## AARS1, Alanine--tRNA ligase, Macaca mulatta

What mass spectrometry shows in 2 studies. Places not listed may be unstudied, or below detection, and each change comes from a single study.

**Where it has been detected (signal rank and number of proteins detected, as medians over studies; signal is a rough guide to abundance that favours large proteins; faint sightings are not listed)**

• thymus	rank 1000 of 6800 (1 study)
• femoral artery	rank 890 of 3500 (1 study)
• adrenal gland	rank 1300 of 7100 (1 study)
• ovary	rank 1000 of 4400 (1 study)
• entorhinal cortex	rank 600 of 1300 (1 study)
• ileocecum	rank 1200 of 5300 (1 study)
• primary visual cortex	rank 620 of 1200 (1 study)
• uterus	rank 1200 of 4800 (1 study)
• fallopian tube	rank 1400 of 6400 (1 study)
• duodenum	rank 1400 of 5900 (1 study)
• thyroid gland	rank 1300 of 5000 (1 study)
• cecum	rank 1600 of 6500 (1 study)
• dorsolateral prefrontal cortex	rank 680 of 1100 (1 study)
• lung	rank 1800 of 6200 (1 study)
• aortic arch	rank 1800 of 4800 (1 study)
• skin of back	rank 2000 of 5300 (1 study)
• facial skin	rank 1600 of 3400 (1 study)
• skeletal muscle	rank 1300 of 2000 (1 study)
• femoral vein	rank 1700 of 3300 (1 study)
• carotid artery	rank 2000 of 4500 (1 study)
• heart	rank 2300 of 3300 (1 study)